**Metabolites identified in wild-type mouse bone marrow-derived macrophages**

Bone marrow cells from C57BL/6J mice were differentiated into macrophages with M-CSF, washed, and extracted with cold methanol/water. The extracts were analysed by hydrophilic-interaction liquid chromatography and tandem mass spectrometry. These untreated wild-type cells are the reference in a study of how apolipoprotein E shapes glycolytic and mitochondrial metabolism in myeloid cells.

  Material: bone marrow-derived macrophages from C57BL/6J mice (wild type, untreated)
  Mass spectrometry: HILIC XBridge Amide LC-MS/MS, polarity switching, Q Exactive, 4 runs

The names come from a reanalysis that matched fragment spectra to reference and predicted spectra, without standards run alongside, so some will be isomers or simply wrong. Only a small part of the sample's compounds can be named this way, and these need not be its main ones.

Name	Runs seen in
5'-Methylthioadenosine	4/4
Arginine	4/4
Aspartic acid	4/4
CDP-choline	4/4
Citric acid	4/4
Glutamic acid	4/4
Glutamine	4/4
Histidine	4/4
Malic acid	4/4
Methionine	4/4
Nicotinamide	4/4
Phosphocreatine	4/4
Proline	4/4
S-Adenosylmethionine	4/4
Spermidine	4/4
Taurine	4/4
Tryptophan	4/4
UDP	3/4
Glycerophosphocholine	2/4
Phenylalanine	2/4

The list spans central carbon metabolism (citric and malic acid), the methionine cycle and polyamine synthesis (S-adenosylmethionine, 5'-methylthioadenosine, spermidine), and phospholipid head-group metabolism (CDP-choline, glycerophosphocholine). Phosphocreatine and taurine also appear. Several amino acids are also components of the culture medium, so some of their signal may come from medium left after washing.